AGAMOUS-like 26 (At5g26880) in Arabidopsis thaliana

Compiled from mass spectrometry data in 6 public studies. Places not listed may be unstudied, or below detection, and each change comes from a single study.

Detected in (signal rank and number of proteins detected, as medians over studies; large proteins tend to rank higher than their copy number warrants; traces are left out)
- cultured cells  #2300 of 3500 (1 study)
- cell suspension culture  #3300 of 4800 (1 study)
- root  #4300 of 7600 (3 studies, 3000 to 4900)

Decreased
- Arabidopsis thaliana Col-0 plants; carbon starvation vs control with carbon: 1.7-fold (n=4)
- Arabidopsis thaliana plants; nitrogen starvation vs control with nitrogen, in atg5 knockout: 13-fold (n=4)
- Arabidopsis thaliana plants; carbon starvation vs control with carbon, in atg7 knockout: 2.4-fold (n=4)
- Arabidopsis thaliana plants; nitrogen starvation vs control with nitrogen, in atg7 knockout: 5.9-fold (n=4); this study has 2 more such comparisons